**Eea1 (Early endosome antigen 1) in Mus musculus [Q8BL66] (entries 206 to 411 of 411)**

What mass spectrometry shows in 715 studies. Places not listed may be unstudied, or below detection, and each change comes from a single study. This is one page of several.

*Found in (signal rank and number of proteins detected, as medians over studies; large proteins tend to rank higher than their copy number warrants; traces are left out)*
- Ba/F3 cells [no. 1700 of 5300 (2 studies)]
- spinal cord [no. 1300 of 3300 (5 studies, 990 to 2200)]
- ear dermis [no. 1000 of 2000 (1 study)]
- cytotoxic T cells [no. 1900 of 6600 (5 studies, 1600 to 2800)]
- intestinal organoids [no. 1600 of 4600 (3 studies, 1200 to 2600)]
- cortex [no. 1400 of 3400 (2 studies, 1300 to 1500)]
- brain endothelial cells [no. 1600 of 4300 (5 studies, 940 to 2100)]
- bone marrow inflammatory monocytes [no. 2000 of 6700 (1 study)]
- lineage-negative bone marrow cells [no. 1500 of 4000 (1 study)]
- splenic red pulp macrophages [no. 1900 of 6400 (1 study)]
- cancer-associated fibroblasts [no. 1800 of 5500 (1 study)]
- cardiomyocytes [no. 1900 of 5800 (2 studies, 500 to 3200)]
- colon [no. 1400 of 3400 (11 studies, middle half 950 to 1500)]
- corpus callosum [no. 1800 of 5100 (2 studies, 1600 to 2000)]
- nucleus accumbens [no. 1500 of 3600 (2 studies, 860 to 2100)]
- left atrium [no. 1800 of 5300 (2 studies, 990 to 2600)]
- Paneth cells (Mus musculus with Salmonella enterica) [no. 1700 of 4600 (1 study)]
- left ventricle [no. 1700 of 4800 (5 studies, 980 to 2500)]
- primary hepatocytes [no. 1800 of 4900 (2 studies, 1100 to 2400)]
- 3T3-L1 adipocytes [no. 1400 of 3000 (1 study)]
- intestinal epithelial cells [no. 2200 of 7300 (1 study)]
- right atrium [no. 1900 of 5500 (2 studies, 1000 to 2800)]
- aorta [no. 1600 of 4000 (4 studies, 400 to 1700)]
- monocytic MDSCs [no. 1100 of 1900 (1 study)]
- Paneth cells [no. 1700 of 4600 (1 study)]
- skeletal muscle fibers [no. 1100 of 1800 (1 study)]
- olfactory bulb [no. 1600 of 3600 (3 studies, 1300 to 1800)]
- bone marrow [no. 2100 of 6200 (3 studies, 1300 to 2800)]
- neuroblastoma tumor [no. 2400 of 8200 (2 studies, 1900 to 2800)]
- natural killer cells [no. 1800 of 4600 (2 studies, 790 to 2800)]
- cardiac outflow tract [no. 2100 of 6200 (1 study)]
- cortical neurons [no. 1900 of 5500 (7 studies, 120 to 3200)]
- kidney (Mus musculus with Mouse kidney parvovirus) [no. 1200 of 2100 (1 study)]
- back skin dermis [no. 1100 of 1900 (1 study)]
- IMG microglial cells [no. 2300 of 7700 (2 studies, 2100 to 2600)]
- bone marrow neutrophils [no. 1700 of 4000 (3 studies, 1300 to 2300)]
- forebrain excitatory neurons [no. 1800 of 4700 (1 study)]
- brown adipose tissue [no. 1800 of 4700 (8 studies, middle half 1100 to 2100)]
- small cell lung cancer cells [no. 2100 of 5700 (1 study)]
- synovial fluid cells [no. 1500 of 3100 (1 study)]
- adipose tissue [no. 2200 of 6500 (1 study)]
- C2C12 myotubes [no. 1700 of 3700 (4 studies, 1300 to 2200)]
- cerebrospinal fluid [no. 1200 of 1800 (1 study)]
- motor cortex [no. 1300 of 2100 (1 study)]
- stomach [no. 2400 of 7700 (3 studies, 2100 to 3000)]
- GT1-7 cells [no. 1700 of 3700 (1 study)]
- dentate gyrus [no. 1700 of 3800 (2 studies, 1400 to 2100)]
- gastrocnemius muscle [no. 1900 of 4700 (2 studies, 1800 to 2100)]
- Pfa1 embryonic fibroblasts [no. 1500 of 2800 (1 study)]
- calvarial osteoblasts [no. 2000 of 4800 (1 study)]
- back skin [no. 1700 of 3600 (1 study)]
- neural progenitor cells [no. 2000 of 4600 (2 studies, 1400 to 2500)]
- sperm [no. 1900 of 4600 (2 studies, 1600 to 2300)]
- hippocampal neurons [no. 2500 of 7300 (2 studies, 2100 to 2800)]
- BMA3.1A7 cells [no. 2200 of 5500 (1 study)]
- brainstem [no. 2100 of 5000 (2 studies, 2000 to 2100)]
- embryonic cerebral cortex [no. 2300 of 6200 (2 studies, 1800 to 2900)]
- lymph node fibroblastic reticular cells [no. 1600 of 2800 (1 study)]
- bone marrow monocytes [no. 1900 of 4100 (1 study)]
- preMegE bone marrow progenitors [no. 2000 of 4200 (1 study)]
- naive CD4+ T cells [no. 1700 of 3100 (1 study)]
- cortico-hippocampal neurons [no. 1900 of 3800 (1 study)]
- rectus femoris muscle [no. 1600 of 2700 (1 study)]
- preCFU-E bone marrow progenitors [no. 2100 of 4400 (1 study)]
- jejunum [no. 2300 of 5400 (3 studies, 2100 to 2700)]
- neural stem cells [no. 2500 of 6500 (2 studies, 1300 to 3800)]
- neocortex [no. 2300 of 5100 (1 study)]
- MEF cells [no. 2300 of 5100 (1 study)]
- Hoxb8-FL cells [no. 1600 of 2600 (1 study)]
- head [no. 2500 of 5800 (1 study)]
- CD4+ T cells [no. 2800 of 7100 (7 studies, 360 to 4300)]
- lens fiber cells [no. 1600 of 2300 (1 study)]
- primary myoblasts [no. 2600 of 6000 (1 study)]
- lens [no. 1900 of 3100 (2 studies, 1700 to 2100)]
- saliva [no. 1800 of 2700 (1 study)]
- right ventricle [no. 2400 of 4900 (3 studies, 1100 to 2600)]
- liver-recruited macrophages [no. 2400 of 4600 (1 study)]
- colon (Mus musculus with Citrobacter rodentium) [no. 2400 of 4700 (1 study)]
- kidney tubules [no. 2800 of 6100 (2 studies, 2100 to 3400)]
- embryonic stem cells [no. 2700 of 5300 (15 studies, middle half 2400 to 2800)]
- forepaw [no. 2200 of 3500 (1 study)]
- anterior presomitic mesoderm [no. 3200 of 7500 (1 study)]
- bone marrow pro/pre-B cells [no. 2400 of 4200 (1 study)]
- somites [no. 3300 of 7500 (1 study)]
- fetal liver HSPCs [no. 2200 of 3300 (1 study)]
- gastric epithelial cells [no. 2700 of 4400 (1 study)]
- pluripotent stem cells [no. 3400 of 7000 (1 study)]
- Hoxb8-derived neutrophils [no. 2600 of 3900 (1 study)]
- posterior presomitic mesoderm [no. 3600 of 7400 (1 study)]
- inhibitory forebrain neurons [no. 2600 of 3800 (1 study)]
- pancreatic cancer organoids [no. 3100 of 5100 (1 study)]
- hematopoietic progenitor cells [no. 3600 of 6600 (1 study)]
- marginal zone B cells [no. 3200 of 4900 (1 study)]
- splenic marginal zone B cells [no. 3200 of 4900 (1 study)]
- thymus [no. 4400 of 7900 (2 studies, 4100 to 4600)]
- γδT17 cells [no. 3900 of 6100 (1 study)]
- hippocampal graft (Homo sapiens with Mus musculus) [no. 4400 of 7600 (1 study)]

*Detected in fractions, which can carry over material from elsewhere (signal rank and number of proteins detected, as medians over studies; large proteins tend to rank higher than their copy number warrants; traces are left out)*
- MH-S cells, extracellular vesicles [no. 82 of 4300 (1 study)]
- primary myoblasts, cytoplasm [no. 100 of 3800 (1 study)]
- bone marrow-derived macrophages, phagosomes [no. 86 of 2100 (1 study)]
- hepatic stellate cells, cytosol [no. 140 of 3100 (1 study)]
- liver, post-nuclear supernatant [no. 170 of 3800 (1 study)]
- RAW264.7 cells, phagosomes [no. 150 of 2800 (1 study)]
- placenta, extracellular vesicles [no. 140 of 1200 (1 study)]
- brain, membranes [no. 290 of 3900 (1 study)]
- cerebral cortex, synaptoneurosomes [no. 450 of 8600 (1 study)]
- adipocytes, extracellular vesicles [no. 170 of 1000 (1 study)]
- gastrocnemius muscle, soluble fraction [no. 430 of 4300 (1 study)]
- lung, extracellular vesicles [no. 450 of 3600 (1 study)]
- hepatic stellate cells, membranes [no. 470 of 3900 (1 study)]
- embryonic fibroblasts, membranes [no. 550 of 3700 (1 study)]
- cerebral cortex, synaptosomes [no. 730 of 6400 (2 studies, 600 to 870)]
- hippocampus, synaptosomes [no. 640 of 4800 (3 studies, 500 to 1100)]
- skeletal muscle, cytosol [no. 380 of 1500 (1 study)]
- heart left ventricle, soluble fraction [no. 630 of 3800 (1 study)]
- hippocampus, cytosol [no. 910 of 7800 (1 study)]
- cerebral cortex, cytosol [no. 940 of 8200 (1 study)]
- bone marrow-derived dendritic cells, phagosomes [no. 520 of 2300 (1 study)]
- cortical neurons, membranes [no. 490 of 1900 (1 study)]
- astrocytes, culture medium [no. 660 of 3400 (1 study)]
- 9091 pancreatic cancer cells, culture medium [no. 590 of 2700 (1 study)]
- primary hepatocytes, culture medium [no. 670 of 2900 (1 study)]
- liver, cytoplasm [no. 1100 of 6600 (1 study)]
- dermal microvascular endothelial cells, extracellular vesicles [no. 770 of 3300 (1 study)]
- kidney, nuclear extract [no. 1100 of 7200 (1 study)]
- inferior colliculus, synaptosome-enriched P2 fraction [no. 930 of 4700 (1 study)]
- brain, synaptoneurosomes [no. 890 of 4300 (1 study)]
- GT1-7 cells, mitochondria [no. 830 of 3400 (1 study)]
- heart, membranes [no. 1100 of 4900 (1 study)]
- liver, nuclear extract [no. 1300 of 6500 (1 study)]
- pancreas, soluble fraction [no. 1100 of 4000 (1 study)]
- brain and spinal cord, myelin [no. 1100 of 4400 (1 study)]
- C2C12 cells, cytoplasm [no. 1500 of 6900 (1 study)]
- gonadal white adipocytes, culture medium [no. 1400 of 6900 (1 study)]
- small intestinal epithelial cells, cytosol [no. 1300 of 4900 (1 study)]
- striatum, synaptosomes [no. 1700 of 7800 (1 study)]
- lung, nuclear extract [no. 1900 of 7400 (1 study)]
- brain microvessels, microvascular fragments [no. 2400 of 9100 (1 study)]

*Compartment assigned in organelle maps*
- cytosol [RAW264.7 cells]
- cytoplasm [liver]

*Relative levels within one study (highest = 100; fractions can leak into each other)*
- kidney 100, lung 80, spleen 47, thymus 19
- cultured microglia 100, microglia 38, BV-2 cells 37
- kidney 100, liver 62, subcutaneous white adipose tissue 46, gonadal adipose tissue 42, down to lung 27
- paw skin 100, sciatic nerve 80, dorsal root ganglion 73, dorsal spinal cord 37
- fractions of neural stem cells: cytosol 100, whole 68, nucleus 43
- fractions of 4T1 cells: 2800 g pellet 100, large extracellular vesicles 99, blebbisomes 22, small extracellular vesicles 21, down to motile vesicles 14

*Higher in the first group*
- secreted proteins in concentrated culture supernatant of mouse 9091 pancreatic cancer cells | trametinib plus nintedanib (7 days) vs untreated | 1.7x (n=3)
- adipocyte-derived extracellular vesicles from epididymal white adipose tissue of male C57BL/6J mice, isolated by size-exclusion chromatography | obese vs lean mice, SEC-isolated AdEVs | 3x (n=4)
- aorta arch of adult male Ldlr-/- mice | high-fat diet vs normal chow diet | 1.7x (n=5)
- membrane fraction of bone marrow cells from INR leukemic mice co-cultured with bone marrow endothelial cells | Compound 27 Elovl1 inhibitor (7 days) vs vehicle | 2.1x (n=3)
- primary CD4+ T cells from mice transduced with an empty vector | CD3/CD28 activation for 24 h vs non-stimulated, empty vector | 2.7x (n=4)
- primary CD4+ T cells from mice transduced with an empty vector | CD3/CD28 activation for 48 h vs non-stimulated, empty vector | 2.3x (n=4)
- CD8+ T cells from wild-type mice | CD3/CD28 stimulation for 48 h vs not stimulated, Foxk1 knockout | 9.6x (n=4)
- isolated colonic epithelial cells of mice | Citrobacter rodentium infection (14 days) vs uninfected, in epithelial Dhps-deleted mice | 9.8x (n=3)
- cultured mouse cells with wild-type ZNG1 | Beng50 vs untreated, wild-type cells | 4.9x (n=4)
- epididymal visceral white adipose tissue of mice | 8 weeks high-fat diet vs 8 weeks regular chow | 2x (n=5)
- epididymal visceral white adipose tissue of mice | 4 weeks high-fat diet then 4 weeks chow vs 8 weeks regular chow | 3x (n=5)
- neutrophils differentiated from mouse Hoxb8 cells for 4 days vs mouse Hoxb8 cell-derived progenitors, before differentiation | day 4 neutrophils vs day 0 progenitors, control cells | 1.6x (n=3)
- inguinal white adipose tissue of adult male C57BL/6J mice | high-fat diet-induced obesity vs chow-fed control | 1.8x (n=5)
- mini-gut organoids grown from mouse Lgr5+ intestinal stem cells in Matrigel | differentiated enterocyte-like state (Wnt inhibition with IWP-2) vs crypt-like state (Wnt stimulation with CHIR99021) | 2.3x (n=3)
- mini-gut organoids grown in Matrigel from mouse Lgr5+ intestinal stem cells | differentiated (Wnt inhibition, IWP-2) vs crypt-like (Wnt stimulation, CHIR99021) | 2.3x (n=3)
- kidney of C57BL/6J mice | 4 weeks vs 1 week of age | 1.6x (n=10)
- Slc33a1 knockout KPK mouse lung cancer cells | Slc33a1 knockout with empty vector vs Slc33a1 cDNA add-back | 1.4x (n=3)
- mouse NIH-3T3 fibroblasts | valinomycin vs vehicle | 8.5x (n=3)
- phagosomes isolated from RAW264.7 mouse macrophages | IFN-γ activation vs resting | 2x (n=3)
- flow-sorted splenic CD4+ T cells from Plasmodium chabaudi-infected mice at day 6 of infection | activated (CD11a-positive) vs control (CD11a-negative) CD4+ T cells, in P2rx7 knockout mice | quantified only in P2rx7-/- activated (n=3)
- superior mesenteric artery of 14-week-old mice | smooth muscle-specific LRP1 knockout vs wild type | 1.8x (n=4)
- testis of 11-month-old male mice | human aromatase overexpression (AROM+) vs wild type | 2.7x (n=3)
- triceps muscle of mice | exercise training vs sedentary | 2.7x (n=5)

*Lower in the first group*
- primary B cells from mouse lymph nodes, activated in culture | LPS + IL-4 stimulation vs naive | 1.7x (n=3)
- B cells purified from lymph nodes of adult C57BL/6 mice | anti-CD40 + IL-4 (40 h) vs naive | 1.6x (n=3)
- blastocysts from C57BL/6J female x PWK/PhJ male mice, cultured in vitro from 8-cell embryos vs full-grown oocytes of C57BL/6J female mice | blastocyst vs full-grown oocyte | 2.4x (n=2)
- CD8 T cells sorted from lymph nodes of P14 TCR-transgenic mice after in vitro peptide stimulation | PD184352 (2 uM) vs no inhibitor, both GP33-stimulated for 24 h | 1.6x (n=3)
- mouse embryonic fibroblasts and early iPSC colonies during reprogramming with Yamanaka factors | day 3 vs day 0 of reprogramming, CYLD-deficient | 1.6x (n=3)
- mouse embryonic stem cells (E14TG2a) differentiated towards epiblast-like cells | 48 h of epiblast-like cell induction vs untreated | 4x (n=4)
- mouse embryonic stem cells (E14TG2a) differentiated towards epiblast-like cells | 72 h of epiblast-like cell induction vs untreated | 15x (n=4)
- mouse embryonic stem cell-derived gastruloids | 48 h vs 0 h | 1.7x (n=3)
- mouse embryonic stem cell-derived gastruloids | 72 h vs 0 h | quantified only in 0 h (n=3)
- mouse embryonic stem cell-derived gastruloids | 96 h vs 0 h | quantified only in 0 h (n=3)
- kidney of adult mice | unilateral ureteral obstruction vs sham operation | 2x (n=5)
- leukemia stem cell-enriched GFP+Kit+ bone marrow cells from mice transplanted with LSK cells transduced with an oncogene | AML1-ETO-driven vs MLL-AF9-driven leukemia | 2.6x (n=4)
- cytoplasmic fraction of livers from 3-month-old C57BL/6 mice | hepatocyte-specific Atg7 knockout vs control | 1.7x
- oocyte-like cells (mini-oocytes) induced in culture from mouse embryonic stem cells vs fully grown oocytes collected from ovaries of mice | 4F mini-oocytes (day 21) vs in vivo fully grown oocytes | 1.8x (n=3)
- oocyte-like cells (mini-oocytes) induced in culture from mouse embryonic stem cells vs fully grown oocytes collected from ovaries of mice | 8F mini-oocytes (day 21) vs in vivo fully grown oocytes | 1.6x (n=3)
- purified monocytic myeloid-derived suppressor cells differentiated ex vivo from bone marrow of C57BL/6 mice vs ex vivo differentiated bone marrow-derived myeloid cells of C57BL/6 mice cultured in B16F0-MCSF conditioned medium | monocytic MDSC vs TAM | 4.9x (n=3)
- mouse NIH-3T3 fibroblasts | valinomycin with oleic acid vs valinomycin alone | 1.6x (n=3)
- primary hepatocytes isolated from liver of adult male C57BL/6NTac mice and 2D-cultured vs liver of adult male C57BL/6NTac mice | 24 h 2D culture of primary hepatocytes vs whole liver | 2.7x (n=8)

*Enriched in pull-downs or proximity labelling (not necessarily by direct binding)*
- streptavidin pull-downs of biotinylated proteins from isolated cortical blood vessels of adult mice with astrocyte-specific AAV expression | astrocyte TurboID endfoot pull-down vs tdTomato control pull-down, both LPS-injected | quantified only in TurboID LPS (n=3)
- anti-GR ChIP pull-downs from mouse embryonic fibroblasts | anti-GR pull-down vs IgG pull-down, in wild-type cells | quantified only in wild-type GR (n=3)
- phagosome lumen proximity-labeling pull-downs from immortalized mouse bone marrow-derived macrophages | HRP-coated E. coli phagosome labeling vs unlabeled E. coli control | quantified only in HRP E. coli (n=3)
- streptavidin pull-downs from medial forebrain bundle of adult mice with APEX2 expressed in dopaminergic neurons | APEX2 labeling vs APEX2-negative control | quantified only in MFB APEX2 (n=4)
- anti-HA lysosome immunoprecipitates from mouse Neuro-2a neuroblastoma cells | TMEM192-3xHA anti-HA LysoIP vs untagged background, cells expressing human APOE4 | 8.5x (n=3)
- nucleic acid affinity pull-downs from lysates of mouse RAW 264.7 macrophages | RNA:ISD hybrid vs single-stranded ISD DNA | 21x (n=4)

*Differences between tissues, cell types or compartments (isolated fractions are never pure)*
- extracellular vesicles from mouse 4T1 breast cancer cells | MoVes vs large EVs | 7.7x lower (n=3)
- Mus musculus synaptic membranes | cerebellum vs hippocampus, males | 4.1x higher (n=4)
- Mus musculus | GFP-positive interneurons vs GFP-negative cells, both from sham mice | 1.8x lower (n=6)
- Mus musculus | dorsal spinal cord vs dorsal root ganglia | 2x lower (n=6)
- Mus musculus | kidney vs brain | 1.4x higher (n=2)
- Mus musculus nuclear extract | kidney vs liver, ZT7 | 2x higher (n=3)
- Mus musculus | abscess vs cortex, 4 days post infection | 2.9x lower (n=3)
- mouse neural stem cells | nucleus vs cytosol | 2.1x lower (n=4)
- Mus musculus | sorted mast cells vs total peritoneal exudate cells | 2.7x higher (n=6)
- Mus musculus | thymus vs spleen | 2.8x lower (n=3)

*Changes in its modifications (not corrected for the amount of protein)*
- S1265 phosphorylation (Q8BL66): hippocampus of adult male C57BL/6N mice | pilocarpine-induced status epilepticus vs mock treatment, both 4 h after, diazepam given to both | 1.5x higher (n=4)
- S15 phosphorylation (Q8BL66): cortex of 4-6 week-old mice | TrkC D240A;D242A knock-in vs wild type | 1.3x higher (n=4)
- S49 phosphorylation (Q8BL66): ULK1/ULK2 double knockout mouse embryonic fibroblasts | human ULK1 re-expression vs vector control, both starved in HBSS | 5.9x higher (n=5)